**H6pd GDH/6PGL endoplasmic bifunctional protein, Mus musculus [Q8CFX1] (entries 1 to 166 of 332)**

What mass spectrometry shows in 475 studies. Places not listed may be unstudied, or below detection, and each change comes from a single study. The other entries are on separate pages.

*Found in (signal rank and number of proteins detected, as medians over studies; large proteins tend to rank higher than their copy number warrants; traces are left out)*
* bone marrow-derived dendritic cells  no. 65 of 2600 (1 study)
* bone marrow-derived dendritic cells (Mus musculus with Murine coronavirus)  no. 73 of 2600 (1 study)
* pancreatic cancer cells  no. 130 of 7100 (1 study)
* pericytes  no. 150 of 5000 (1 study)
* pulmonary artery smooth muscle cells  no. 110 of 2200 (1 study)
* gonadal white adipose tissue  no. 130 of 1000 (1 study)
* epididymal white adipose tissue  no. 310 of 4800 (5 studies, 220 to 510)
* lymph node fibroblastic reticular cells  no. 250 of 2800 (1 study)
* gonadal adipose tissue  no. 400 of 6400 (1 study)
* lung fibroblasts  no. 430 of 7100 (1 study)
* alveolar type 2 cells  no. 430 of 3700 (1 study)
* type II pneumocytes  no. 300 of 1600 (1 study)
* reprogrammed hepatocytes  no. 470 of 3800 (1 study)
* gonadal white adipocytes  no. 670 of 7600 (1 study)
* glomeruli  no. 760 of 9700 (1 study)
* hepatocytes  no. 630 of 5300 (4 studies, 410 to 1900)
* subcutaneous white adipose tissue  no. 680 of 6100 (3 studies, 280 to 1000)
* liver  no. 610 of 4500 (94 studies, middle half 470 to 750)
* subcutaneous adipose tissue  no. 790 of 6200 (2 studies, 460 to 1100)
* skin fibroblasts  no. 740 of 5400 (1 study)
* kidney (Mus musculus with Mouse kidney parvovirus)  no. 470 of 2100 (1 study)
* lung  no. 730 of 5000 (21 studies, middle half 580 to 990)
* visceral adipose tissue  no. 820 of 6300 (2 studies, 400 to 1200)
* blood serum  no. 300 of 840 (3 studies, 210 to 380)
* adipose tissue  no. 870 of 6500 (1 study)
* rectus femoris muscle  no. 560 of 2700 (1 study)
* blood plasma (Mus musculus with Candida albicans)  no. 240 of 450 (1 study)
* AML12 cells  no. 730 of 4100 (3 studies, 680 to 1500)
* kidney tubules  no. 930 of 6100 (2 studies, 910 to 940)
* primary neurons  no. 1100 of 9200 (1 study)
* bone marrow inflammatory monocytes  no. 1000 of 6700 (1 study)
* primary hepatocytes  no. 860 of 4900 (2 studies, 440 to 1300)
* blood plasma  no. 380 of 960 (7 studies, 260 to 810)
* podocytes  no. 970 of 5500 (2 studies, 880 to 1100)
* ascites  no. 510 of 1500 (2 studies, 420 to 600)
* tenocytes  no. 1100 of 6200 (1 study)
* MIN6 cells  no. 1100 of 5600 (2 studies, 460 to 1600)
* cortical astrocytes  no. 1100 of 6500 (1 study)
* hepatoma cells  no. 1300 of 8600 (1 study)
* mIMCD-3 cells  no. 1100 of 5100 (2 studies, 730 to 1400)
* kidney  no. 1000 of 4600 (27 studies, middle half 740 to 1200)
* liver sinusoidal endothelial cells  no. 1200 of 6500 (1 study)
* cardiac endothelial cells  no. 710 of 2100 (1 study)
* mesangial cells  no. 900 of 3500 (1 study)
* brown adipose tissue  no. 1000 of 4300 (11 studies, middle half 710 to 1300)
* cecal submucosal edema  no. 700 of 2100 (1 study)
* spinal cord macrophages  no. 1400 of 8400 (1 study)
* proximal colon  no. 1200 of 5900 (1 study)
* preosteoclasts  no. 1200 of 5600 (1 study)
* abscess interface (Mus musculus with Staphylococcus aureus)  no. 760 of 2200 (1 study)
* liver endothelial cells  no. 1100 of 4100 (1 study)
* kidney abscess (Mus musculus with Staphylococcus aureus)  no. 780 of 2100 (1 study)
* cultured microglia  no. 1500 of 7000 (1 study)
* ovary  no. 1500 of 6900 (2 studies, 1200 to 1700)
* ileum  no. 1400 of 6100 (1 study)
* bone marrow  no. 1600 of 7600 (2 studies, 1500 to 1700)
* embryonic fibroblasts  no. 1500 of 6400 (21 studies, middle half 960 to 2300)
* spleen  no. 1600 of 7000 (10 studies, middle half 1000 to 1900)
* muscle satellite cells  no. 960 of 2700 (1 study)
* kidney glomerulus  no. 1700 of 8800 (1 study)
* aorta  no. 1200 of 4000 (4 studies, 970 to 1800)
* Y1 cells  no. 1100 of 3400 (1 study)
* AML cells  no. 1400 of 5600 (1 study)
* thoracic aorta  no. 1700 of 7900 (1 study)
* diaphragm  no. 1500 of 6100 (1 study)
* kidney cortex  no. 810 of 1800 (1 study)
* quadriceps muscle  no. 1300 of 4200 (2 studies, 930 to 1600)
* glomerulus  no. 1400 of 5100 (4 studies, 1100 to 4000)
* lung tumor  no. 1400 of 5000 (2 studies, 640 to 2100)
* bone marrow-derived macrophages  no. 1500 of 5600 (10 studies, middle half 1300 to 1700)
* N9 microglia  no. 1600 of 6300 (1 study)
* blood progenitor cells  no. 1900 of 8300 (1 study)
* lung neutrophils  no. 1300 of 4000 (2 studies, 1000 to 1600)
* fibroblasts  no. 1600 of 6400 (2 studies, 1100 to 2100)
* B16-F10 cells  no. 1800 of 7400 (1 study)
* submandibular gland  no. 1300 of 3900 (1 study)
* calvarial osteoblasts  no. 1500 of 4800 (1 study)
* osteoclasts  no. 1300 of 3400 (1 study)
* distal colon  no. 1700 of 6000 (1 study)
* bone marrow neutrophils  no. 1400 of 4000 (3 studies, 1400 to 1500)
* sperm  no. 1500 of 4600 (2 studies, 660 to 2400)
* sublingual gland  no. 1400 of 3900 (1 study)
* pancreatic cancer organoids  no. 1600 of 5100 (1 study)
* E0771 cells  no. 1800 of 6000 (1 study)
* gastrocnemius muscle  no. 1300 of 3100 (6 studies, 850 to 1600)
* cancer-associated fibroblasts  no. 1700 of 5500 (1 study)
* B16 cells  no. 1800 of 5600 (1 study)
* thymus  no. 2100 of 7800 (3 studies, 2000 to 3400)
* forepaw  no. 1400 of 3500 (1 study)
* cardiac outflow tract  no. 1900 of 6200 (1 study)
* LLC cells  no. 1800 of 5500 (1 study)
* hematopoietic progenitor cells  no. 2000 of 6600 (1 study)
* skeletal muscle  no. 1500 of 3800 (8 studies, middle half 1300 to 1900)
* 3T3-L1 adipocytes  no. 1300 of 3000 (1 study)
* muscle  no. 1500 of 3500 (2 studies, 1200 to 1700)
* iKras PDAC cells  no. 1800 of 5100 (1 study)
* colon epithelial cells  no. 1900 of 5800 (4 studies, 1500 to 3900)
* tendon  no. 1500 of 3600 (1 study)
* peritoneal exudate cells  no. 1800 of 4700 (1 study)
* induced regulatory T cells  no. 1600 of 3800 (1 study)
* skin  no. 1900 of 5500 (2 studies, 1300 to 2500)
* back skin  no. 1600 of 3600 (1 study)
* superior mesenteric artery  no. 1300 of 2400 (1 study)
* peritoneal macrophages  no. 2100 of 6800 (1 study)
* tibialis anterior muscle  no. 1300 of 2400 (2 studies)
* synovial fluid  no. 1200 of 2000 (1 study)
* nucleus pulposus  no. 1800 of 4300 (1 study)
* neuroblastoma tumor  no. 2500 of 8200 (2 studies, 710 to 4200)
* macrophages  no. 2000 of 5500 (2 studies, 1200 to 2800)
* C2C12 myotubes  no. 2000 of 5400 (2 studies, 1900 to 2100)
* gastric epithelial cells  no. 1800 of 4400 (1 study)
* heart left ventricle  no. 1900 of 5000 (3 studies, 1700 to 2000)
* immortalized macrophages  no. 1900 of 4900 (1 study)
* jejunum  no. 2000 of 5400 (3 studies, 960 to 2100)
* sciatic nerve  no. 2300 of 6400 (5 studies, 1700 to 2800)
* splenic red pulp macrophages  no. 2300 of 6400 (1 study)
* aortic arch  no. 1200 of 1700 (1 study)
* Hepa 1-6 cells  no. 2200 of 6100 (2 studies, 1400 to 3000)
* C2C12 cells  no. 2200 of 6100 (2 studies, 1300 to 3100)
* colon (Mus musculus with Citrobacter rodentium)  no. 2000 of 4700 (1 study)
* kidney medullary cells  no. 1900 of 4200 (1 study)
* cardiomyocytes  no. 2200 of 5800 (2 studies, 1600 to 2800)
* liver-recruited macrophages  no. 2000 of 4600 (1 study)
* peritoneal mast cells  no. 2000 of 4700 (1 study)
* cecum  no. 1900 of 4200 (1 study)
* primary myoblasts  no. 2100 of 5000 (2 studies, 1400 to 2700)
* IMG microglial cells  no. 2600 of 7700 (2 studies, 2400 to 2700)
* colon  no. 1700 of 3400 (11 studies, middle half 1300 to 1800)
* bone marrow monocytes  no. 1900 of 4100 (1 study)
* Th2 cells  no. 2500 of 7200 (2 studies, 2100 to 3000)
* aortic root  no. 1500 of 2400 (1 study)
* pluripotent stem cells  no. 2500 of 7000 (1 study)
* granulosa cells  no. 1700 of 3200 (1 study)
* pancreatic islets  no. 2600 of 7200 (4 studies, 2000 to 2700)
* MEF cells  no. 2200 of 5100 (1 study)
* stomach  no. 2700 of 7700 (3 studies, 2100 to 3000)
* triceps brachii muscle  no. 1400 of 2000 (1 study)
* testis  no. 2400 of 5900 (7 studies, 1000 to 3700)
* soleus muscle  no. 2200 of 4900 (4 studies, 1000 to 3000)
* microglia  no. 2500 of 6100 (8 studies, middle half 1900 to 2800)
* small intestine  no. 2400 of 6000 (2 studies, 2300 to 2600)
* intestine  no. 2800 of 7800 (2 studies, 2200 to 3400)
* colon epithelium (Mus musculus with Citrobacter rodentium)  no. 2600 of 6300 (1 study)
* right atrium  no. 2400 of 5500 (2 studies, 2000 to 2800)
* muscle stem cells  no. 2500 of 5900 (2 studies, 1200 to 3700)
* large intestine  no. 2800 of 7300 (1 study)
* forearm bone  no. 2600 of 6400 (1 study)
* naive CD4+ T cells  no. 2100 of 4200 (2 studies, 1800 to 2400)
* Ba/F3 cells  no. 2300 of 4900 (1 study)
* NIH-3T3 cells  no. 2500 of 5800 (4 studies, 1300 to 2800)
* pancreas  no. 2900 of 7400 (2 studies, 2600 to 3100)
* pelvis  no. 2600 of 6100 (1 study)
* left atrium  no. 2500 of 5300 (2 studies, 2000 to 2900)
* NSC-34 cells  no. 2700 of 6300 (1 study)
* leukemia stem cells  no. 2700 of 6100 (2 studies, 1700 to 3600)
* J774A.1 cells  no. 2600 of 5900 (1 study)
* blood myeloid cells  no. 2700 of 6000 (1 study)
* femur  no. 2800 of 6200 (1 study)
* pancreatic ductal adenocarcinoma xenograft (Homo sapiens with Mus musculus)  no. 1900 of 2800 (1 study)
* dorsal root ganglion  no. 3200 of 7900 (3 studies, 2100 to 4100)
* intestinal organoids  no. 2600 of 5300 (2 studies, 2400 to 2900)
* T cells  no. 3000 of 6800 (2 studies)
* cytotoxic T cells  no. 3000 of 6700 (4 studies, 2300 to 3300)
* natural killer cells  no. 2500 of 4600 (1 study)
* CD4+ T cells  no. 3100 of 7100 (5 studies, 2900 to 4000)
* γδT17 cells  no. 2900 of 6100 (1 study)